# Equus caballus SNX9 (Sorting nexin 9)

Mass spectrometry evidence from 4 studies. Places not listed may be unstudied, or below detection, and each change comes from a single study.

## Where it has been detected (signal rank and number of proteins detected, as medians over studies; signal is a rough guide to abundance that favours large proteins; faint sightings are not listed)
- myofibroblasts; rank 310 of 3200 (1 study)
- common digital extensor tendon; rank 750 of 3800 (1 study)
- deep digital flexor tendon; rank 790 of 3900 (1 study)
- superficial digital flexor tendon; rank 890 of 4600 (1 study)
- articular cartilage; rank 1300 of 3000 (1 study)
- right atrium; rank 1900 of 4800 (1 study)
- left ventricle; rank 2000 of 4500 (1 study)
- left atrium; rank 2000 of 4500 (1 study)
- right ventricle; rank 2000 of 4600 (1 study)